## A0A287GHZ3 (Uncharacterized protein) in Hordeum vulgare

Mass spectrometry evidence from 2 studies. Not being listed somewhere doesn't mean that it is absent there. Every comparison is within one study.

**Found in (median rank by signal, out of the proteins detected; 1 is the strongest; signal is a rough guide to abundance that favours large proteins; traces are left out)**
shoot	no. 540 of 1800 (1 study)
root	no. 830 of 1900 (1 study)
root tip	no. 1800 of 3900 (1 study)

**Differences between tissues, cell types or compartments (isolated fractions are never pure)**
shoot vs root, untreated — Hordeum vulgare — 2.2× higher (n=3)